# ADSS2 – Adenylosuccinate synthetase isozyme 2 in Homo sapiens [P30520] (entries 1 to 262 of 1048)

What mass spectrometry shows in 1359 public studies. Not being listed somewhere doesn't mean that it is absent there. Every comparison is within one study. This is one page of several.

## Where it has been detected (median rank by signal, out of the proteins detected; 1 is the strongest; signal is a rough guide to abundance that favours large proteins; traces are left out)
* CHLA-266 cells [no. 100 of 2700 (1 study)]
* HEL cells [no. 190 of 5500 (1 study)]
* EA.hy926 cells [no. 310 of 7900 (2 studies, 240 to 380)]
* HEK293 Flp-In cells [no. 320 of 8400 (1 study)]
* Flp-In T-REx 293 cells [no. 350 of 8300 (1 study)]
* neutrophils [no. 210 of 3100 (4 studies, 150 to 240)]
* NCI-H929 cells [no. 400 of 8500 (1 study)]
* WM239A cells [no. 380 of 7200 (1 study)]
* Flp-In 293 cells [no. 400 of 7700 (1 study)]
* lymphoma cell lines [no. 450 of 9100 (1 study)]
* 1321N1 cells [no. 510 of 11000 (1 study)]
* blood neutrophils [no. 290 of 3500 (10 studies, middle half 220 to 440)]
* SK-MEL-239 cells [no. 340 of 4700 (1 study)]
* stem cell-derived cerebral organoids [no. 400 of 5600 (1 study)]
* endothelial colony forming cells [no. 490 of 8300 (1 study)]
* neural stem cells [no. 490 of 8400 (2 studies, 430 to 560)]
* gingival crevicular fluid (Homo sapiens with microbial community) [no. 270 of 2500 (1 study)]
* NBL-S cells [no. 340 of 3900 (1 study)]
* brain microvascular endothelial cells [no. 400 of 5300 (3 studies, 400 to 450)]
* SKM-1 cells [no. 430 of 6000 (1 study)]
* cholangiocytes [no. 500 of 7500 (1 study)]
* NT2-D1 cells [no. 410 of 4800 (1 study)]
* OECM-1 cells [no. 480 of 6700 (1 study)]
* iPSC-derived midbrain progenitor cells [no. 500 of 6700 (1 study)]
* OCI-AML2 cells [no. 450 of 5200 (2 studies, 370 to 520)]
* trophectoderm-like cells [no. 580 of 8600 (1 study)]
* low-density neutrophils [no. 360 of 3200 (1 study)]
* LM3 cells [no. 460 of 5300 (1 study)]
* MRC-5 cells (Homo sapiens with Simian adenovirus Y25 with Severe acute respiratory syndrome coronavirus 2) [no. 490 of 5900 (1 study)]
* brain endothelial cells [no. 580 of 8500 (1 study)]
* SW1990 cells [no. 530 of 7000 (1 study)]
* dermal microvascular endothelial cells [no. 520 of 6700 (2 studies, 300 to 750)]
* lung endothelial cells [no. 600 of 8500 (1 study)]
* A549 cells (Homo sapiens with Simian adenovirus Y25 with Severe acute respiratory syndrome coronavirus 2) [no. 530 of 6400 (1 study)]
* HFFF-TERT fibroblasts (Homo sapiens with human cytomegalovirus) [no. 500 of 5800 (1 study)]
* AGS cells [no. 480 of 5300 (3 studies, 400 to 710)]
* KG-1 cells [no. 520 of 6000 (1 study)]
* SK-MEL-2 cells [no. 550 of 6600 (1 study)]
* kidney endothelial cells [no. 630 of 8500 (1 study)]
* SK-N-BE(2)-C cells [no. 480 of 4700 (1 study)]
* MFM223 and MDA-MB-231 cells [no. 590 of 6900 (1 study)]
* RT-112 cells [no. 360 of 2600 (2 studies, 240 to 480)]
* liver endothelial cells [no. 670 of 8400 (1 study)]
* lung microvascular endothelial cells [no. 500 of 4600 (1 study)]
* aortic endothelial cells [no. 590 of 6100 (2 studies, 460 to 710)]
* placenta barrier model [no. 630 of 7000 (1 study)]
* LS180 cells [no. 780 of 11000 (1 study)]
* OCI-AML5 cells [no. 580 of 5900 (1 study)]
* LM2 cells [no. 650 of 7400 (1 study)]
* BT-474 cells [no. 580 of 5800 (4 studies, 490 to 1100)]
* U1 cells (Homo sapiens with Human immunodeficiency virus 1) [no. 610 of 6400 (1 study)]
* B-ALL cells [no. 320 of 1800 (1 study)]
* MD55A3 cells [no. 660 of 7700 (1 study)]
* SIG-M5 cells [no. 580 of 5800 (1 study)]
* BeWo b30 cells [no. 490 of 4000 (1 study)]
* T-REx-293 cells [no. 650 of 7100 (2 studies, 480 to 810)]
* T-ALL cells [no. 670 of 7500 (1 study)]
* induced pluripotent stem cells [no. 650 of 7000 (20 studies, middle half 520 to 820)]
* HUVEC [no. 610 of 6000 (7 studies, 420 to 930)]
* lung adenocarcinoma cells [no. 670 of 7100 (2 studies, 450 to 880)]
* JJN-3 cells [no. 730 of 8400 (1 study)]
* RCC4 cells [no. 630 of 6300 (1 study)]
* MDA-MB-231-LM2 cells [no. 600 of 5600 (1 study)]
* hTERT RPE-1 cells [no. 670 of 7100 (3 studies, 670 to 780)]
* PSN1 cells [no. 750 of 8900 (1 study)]
* HUVEC-CS cells [no. 610 of 5900 (1 study)]
* Merkel cell carcinoma xenograft tumor (Homo sapiens with Mus musculus) [no. 830 of 11000 (1 study)]
* prostate cancer organoids [no. 680 of 7100 (1 study)]
* dental pulp stem cells [no. 530 of 4400 (1 study)]
* BE(2)-C cells [no. 600 of 5400 (2 studies, 460 to 740)]
* MDA-MB-468 cells [no. 610 of 5600 (5 studies, 500 to 1200)]
* OPM-2 cells [no. 740 of 8100 (1 study)]
* NT2 cells [no. 640 of 6100 (2 studies, 550 to 740)]
* articular chondrocytes [no. 700 of 7200 (1 study)]
* NLF cells [no. 500 of 3600 (1 study)]
* umbilical vein endothelial cells [no. 530 of 4100 (6 studies, 430 to 700)]
* A375 cells [no. 630 of 5600 (14 studies, middle half 570 to 830)]
* MOLT-4 cells [no. 630 of 5600 (2 studies, 460 to 800)]
* 92-1 cells [no. 470 of 2900 (1 study)]
* gingival fibroblasts (Homo sapiens with Human alphaherpesvirus 1) [no. 620 of 5200 (1 study)]
* RS4;11 cells [no. 660 of 5800 (1 study)]
* giant cell tumor of bone cells [no. 730 of 7000 (1 study)]
* A549-ACE2 cells [no. 660 of 5700 (3 studies, 500 to 1100)]
* A375R cells [no. 660 of 5600 (1 study)]
* upper respiratory tract swabs (Homo sapiens with Severe acute respiratory syndrome coronavirus 2) [no. 300 of 1200 (1 study)]
* HEK293 cells [no. 640 of 5300 (54 studies, middle half 520 to 820)]
* GP2d cells [no. 690 of 6200 (1 study)]
* H9 embryonic stem cells [no. 600 of 4600 (1 study)]
* GSC456 glioblastoma stem cells [no. 740 of 7000 (1 study)]
* OCI cells [no. 480 of 2900 (1 study)]
* OCI-AML3 cells [no. 590 of 4300 (3 studies, 340 to 600)]
* tear fluid [no. 460 of 2700 (6 studies, 400 to 700)]
* IMR-90 cells [no. 770 of 7500 (1 study)]
* MCF10A cells [no. 520 of 3400 (11 studies, middle half 480 to 760)]
* HEK293A cells [no. 590 of 4400 (1 study)]
* HL-60 cells [no. 610 of 4600 (6 studies, 260 to 1100)]
* HCCLM3 cells [no. 690 of 5800 (1 study)]
* cancer-associated fibroblasts [no. 740 of 6700 (2 studies, 300 to 1200)]
* ME-1 cells [no. 690 of 5800 (1 study)]
* A549-ACE2 cells (Homo sapiens with Severe acute respiratory syndrome coronavirus 2) [no. 680 of 5700 (3 studies, 360 to 1200)]
* TIG-3 cells [no. 740 of 6700 (1 study)]
* T2 cells [no. 620 of 4700 (1 study)]
* MNT-1 cells [no. 690 of 5800 (2 studies, 380 to 1000)]
* HT-29 cells [no. 790 of 7500 (5 studies, 670 to 1100)]
* LN-229 cells [no. 410 of 2000 (2 studies, 200 to 610)]
* SKOV3-IP1 cells [no. 730 of 6300 (1 study)]
* ES-2 cells [no. 640 of 4800 (1 study)]
* SNU-475 cells [no. 290 of 1000 (1 study)]
* HK-2 cells [no. 620 of 4600 (2 studies, 430 to 820)]
* 1BR3-hTERT cells [no. 800 of 7400 (1 study)]
* dermal lymphatic endothelial cells [no. 630 of 4600 (1 study)]
* fibroblasts (Homo sapiens with human cytomegalovirus) [no. 750 of 6600 (1 study)]
* KG-1a cells [no. 720 of 6000 (1 study)]
* OV81.2 cells [no. 790 of 7200 (1 study)]
* blood outgrowth endothelial cells [no. 860 of 8300 (1 study)]
* HD-MB03 cells [no. 620 of 4300 (2 studies, 570 to 660)]
* pelvis bone marrow [no. 700 of 5500 (1 study)]
* OVSAHO cells [no. 660 of 5000 (1 study)]
* SeAx cells [no. 560 of 3500 (1 study)]
* WM-266-4 cells [no. 470 of 2500 (1 study)]
* LS1034 cells [no. 840 of 7900 (1 study)]
* MM6 cells [no. 730 of 5900 (1 study)]
* JHOC-5 cells [no. 790 of 6900 (2 studies, 660 to 920)]
* embryoid bodies [no. 820 of 7200 (1 study)]
* vertebra [no. 730 of 5700 (1 study)]
* ChiPS4 cells [no. 600 of 3900 (1 study)]
* MelJuSo cells [no. 690 of 5000 (2 studies, 590 to 790)]
* THP-1 cells [no. 650 of 4400 (18 studies, middle half 480 to 850)]
* EOL-1 cells [no. 740 of 5900 (1 study)]
* Hs 766T cells [no. 480 of 2400 (2 studies, 450 to 500)]
* cardiac endothelial cells [no. 890 of 8400 (1 study)]
* MEL202 R625G-DEG cells [no. 870 of 7900 (1 study)]
* A549 cells [no. 780 of 6200 (29 studies, middle half 690 to 1000)]
* MOLM-13 cells [no. 690 of 4800 (4 studies, 270 to 890)]
* MV4-11 cells [no. 790 of 6300 (6 studies, 580 to 960)]
* BT40 cells [no. 670 of 4600 (1 study)]
* DU145 cells [no. 780 of 6200 (2 studies, 700 to 860)]
* CD34+ hematopoietic stem/progenitor cells [no. 830 of 7000 (1 study)]
* AML cells [no. 780 of 6000 (3 studies, 540 to 1900)]
* U937 cells [no. 740 of 5400 (6 studies, 420 to 1100)]
* THP-1 macrophages (Homo sapiens with Vaccinia virus) [no. 860 of 7200 (1 study)]
* Patu-T cells [no. 530 of 2800 (1 study)]
* HEK293T cells [no. 700 of 4700 (50 studies, middle half 520 to 950)]
* NB4 cells [no. 710 of 4900 (2 studies, 610 to 810)]
* Mono-Mac-6 cells [no. 790 of 6000 (1 study)]
* KM12C cells [no. 840 of 6800 (1 study)]
* SCC13 cells [no. 670 of 4400 (1 study)]
* SW1463 cells [no. 950 of 8600 (1 study)]
* RD cells [no. 900 of 7700 (2 studies, 590 to 1200)]
* osteoblasts [no. 870 of 7100 (1 study)]
* iPSC-derived cardiomyocyte differentiation culture [no. 680 of 4400 (1 study)]
* olfactory neuroepithelial cells [no. 560 of 2900 (1 study)]
* PLB-985 cells [no. 800 of 5900 (1 study)]
* H441 cells [no. 900 of 7600 (3 studies, 660 to 2100)]
* intestinal organoid monolayers (Homo sapiens with microbial community) [no. 830 of 6300 (1 study)]
* MRC-5 cells [no. 620 of 3500 (3 studies, 500 to 880)]
* SCaBER cells [no. 770 of 5400 (1 study)]
* EGI-1 cells [no. 800 of 5800 (1 study)]
* K562 cells [no. 810 of 5900 (21 studies, middle half 640 to 1100)]
* iPSC-derived dopaminergic neurons [no. 990 of 8800 (1 study)]
* A549-hACE2 cells (Homo sapiens with Severe acute respiratory syndrome coronavirus 2) [no. 870 of 6700 (1 study)]
* internal thoracic artery endothelial cells [no. 580 of 3000 (1 study)]
* A549 cells (Homo sapiens with Influenza A virus) [no. 890 of 7100 (4 studies, 730 to 2000)]
* HEK293T cells (Homo sapiens with Severe acute respiratory syndrome coronavirus 2) [no. 770 of 5200 (1 study)]
* UT-7 cells [no. 810 of 5900 (1 study)]
* intermediate monocytes [no. 680 of 4100 (1 study)]
* glioblastoma cells [no. 780 of 5400 (4 studies, 370 to 1400)]
* SK-N-SH cells (Homo sapiens with Severe acute respiratory syndrome coronavirus 2) [no. 730 of 4600 (1 study)]
* SNU-C5 cells (Homo sapiens with Escherichia coli) [no. 1000 of 9100 (1 study)]
* Panc-1 cells [no. 810 of 5600 (8 studies, middle half 630 to 950)]
* choroid plexus organoids [no. 860 of 6300 (1 study)]
* cervical squamous cell carcinoma cells [no. 860 of 6300 (1 study)]
* endothelial cells [no. 710 of 4300 (1 study)]
* A1847 cells [no. 720 of 4400 (1 study)]
* RPMI-8226 cells [no. 860 of 6200 (2 studies, 590 to 1100)]
* embryonic stem cells [no. 920 of 7100 (6 studies, 400 to 1200)]
* Ewing sarcoma xenograft tumors (Homo sapiens with Mus musculus) [no. 820 of 5600 (1 study)]
* SH-SY5Y cells [no. 920 of 7100 (15 studies, middle half 810 to 1200)]
* DAOY cells [no. 840 of 5900 (2 studies, 550 to 1100)]
* iPSC-derived neuronal cells [no. 960 of 7600 (1 study)]
* C1R cells [no. 520 of 2200 (1 study)]
* peripheral blood mononuclear cells [no. 850 of 5900 (5 studies, 580 to 1600)]
* THP-1 macrophages [no. 770 of 4800 (10 studies, middle half 590 to 870)]
* cartilage chondrocytes [no. 620 of 3100 (1 study)]
* NB1 cells [no. 1000 of 8300 (2 studies, 820 to 1200)]
* pluripotent stem cells [no. 840 of 5600 (1 study)]
* hCMEC/D3 cells [no. 830 of 5500 (2 studies, 560 to 1100)]
* AC16 cells [no. 900 of 6500 (2 studies)]
* Huh7 cells [no. 950 of 7200 (11 studies, middle half 600 to 1500)]
* 786-O cells [no. 340 of 920 (2 studies, 120 to 560)]
* SW620 cells [no. 910 of 6500 (5 studies, 880 to 1400)]
* LP-1 cells [no. 1000 of 8100 (1 study)]
* 143B cells [no. 760 of 4500 (1 study)]
* A2780 cells [no. 880 of 6100 (4 studies, 570 to 1400)]
* KCNR cells [no. 1100 of 8700 (1 study)]
* SupT1 cells [no. 540 of 2300 (1 study)]
* MM.1S cells [no. 850 of 5600 (8 studies, middle half 730 to 1000)]
* sputum [no. 580 of 2600 (1 study)]
* SNU-C5 cells [no. 1000 of 8000 (1 study)]
* SK-MEL-147 cells [no. 1000 of 8000 (1 study)]
* mammary epithelial and breast cancer cell lines [no. 750 of 4300 (1 study)]
* DKFZ-BT40 cells [no. 860 of 5600 (1 study)]
* KM12SM cells [no. 930 of 6700 (1 study)]
* HFFF-TERT fibroblasts (Homo sapiens with Vaccinia virus) [no. 950 of 6900 (2 studies, 580 to 1300)]
* microglia [no. 970 of 7200 (1 study)]
* tear fluid and conjunctival cells [no. 380 of 1100 (1 study)]
* A549-hACE2 cells [no. 940 of 6700 (1 study)]
* H1299 cells [no. 990 of 7300 (3 studies, 700 to 1000)]
* IGROV1 cells [no. 830 of 5200 (1 study)]
* HFFF-TERT fibroblasts [no. 960 of 6900 (2 studies, 550 to 1400)]
* LPS141 cells [no. 940 of 6600 (1 study)]
* Calu-3 cells (Homo sapiens with Severe acute respiratory syndrome coronavirus 2) [no. 1000 of 7400 (4 studies, 710 to 1300)]
* pelvis [no. 860 of 5400 (1 study)]
* H1792 cells [no. 620 of 2900 (1 study)]
* iPS cells [no. 670 of 3400 (5 studies, 520 to 950)]
* A431 cells [no. 910 of 6200 (4 studies, 560 to 1800)]
* Jurkat cells [no. 920 of 6200 (17 studies, middle half 650 to 1100)]
* MAST109 cells [no. 1100 of 8700 (1 study)]
* A549 cells (Homo sapiens with Influenza B virus) [no. 850 of 5300 (1 study)]
* melanoma [no. 1000 of 7300 (3 studies, 570 to 1700)]
* Kasumi-1 cells [no. 780 of 4500 (3 studies, 410 to 1500)]
* SUM159PT cells [no. 880 of 5600 (5 studies, 640 to 1000)]
* HMy2.C1R cells [no. 1000 of 7700 (1 study)]
* SD-1 cells [no. 890 of 5700 (1 study)]
* LUHMES cells [no. 820 of 4700 (2 studies, 520 to 1100)]
* Mast97 cells [no. 1100 of 8700 (1 study)]
* NCI-H1975 cells [no. 890 of 5500 (2 studies, 670 to 1100)]
* SK-N-BE(2) cells [no. 980 of 6600 (2 studies, 830 to 1100)]
* osteosarcoma cells [no. 1000 of 7100 (1 study)]
* HBEC3-KT cells [no. 820 of 4600 (1 study)]
* HLE-B3 cells [no. 820 of 4600 (1 study)]
* N/TERT keratinocytes [no. 830 of 4700 (1 study)]
* AsPC-1 cells [no. 770 of 4000 (3 studies, 580 to 840)]
* SK-BR-3 cells [no. 910 of 5600 (3 studies, 820 to 2100)]
* Expi293F cells [no. 710 of 3400 (1 study)]
* CD8+ CAR-T cells [no. 980 of 6400 (1 study)]
* SET-2 cells [no. 940 of 5900 (1 study)]
* BEAS-2B cells [no. 880 of 5100 (2 studies, 800 to 960)]
* QBI-293 cells [no. 1000 of 7000 (1 study)]
* T24 cells [no. 670 of 3000 (3 studies, 280 to 1200)]
* neural progenitor cells [no. 990 of 6500 (4 studies, 670 to 1100)]
* bone marrow mesenchymal stem cells [no. 780 of 4000 (3 studies, 740 to 870)]
* HMEC-1 cells [no. 710 of 3300 (1 study)]
* nasal epithelium ALI culture [no. 810 of 4300 (1 study)]
* drain fluid [no. 480 of 1500 (1 study)]
* HaCaT cells (Homo sapiens with Human alphaherpesvirus 1) [no. 940 of 5800 (1 study)]
* BJ-5ta cells [no. 1000 of 6400 (1 study)]
* SK-N-BE(2) cells (Homo sapiens with Human alphaherpesvirus 3) [no. 930 of 5600 (1 study)]
* mesenchymal stem cells [no. 990 of 6300 (3 studies, 790 to 1100)]
* meibomian gland carcinoma cells [no. 770 of 3800 (1 study)]
* lentoid bodies [no. 1200 of 8700 (1 study)]
* HAP1 cells [no. 1100 of 7000 (12 studies, middle half 980 to 1400)]
* PL-21 cells [no. 970 of 5700 (1 study)]
* leukemic stem/progenitor cells [no. 1100 of 7800 (1 study)]
* UM-UC-3 cells [no. 820 of 4100 (2 studies, 530 to 1100)]
* HK-2 cells (Homo sapiens with Severe acute respiratory syndrome coronavirus 2) [no. 840 of 4300 (1 study)]
* MDA-MB-231 cells [no. 830 of 4100 (40 studies, middle half 630 to 1000)]
* SW480 cells [no. 1100 of 6700 (8 studies, middle half 880 to 1200)]
* nasal epithelium ALI culture (Homo sapiens with Severe acute respiratory syndrome coronavirus 2) [no. 850 of 4300 (1 study)]
* colorectal cancer organoids [no. 1000 of 6200 (3 studies, 920 to 1400)]
* KBM-7 cells [no. 1100 of 7500 (1 study)]
* HEL92.1.7 cells [no. 990 of 5800 (1 study)]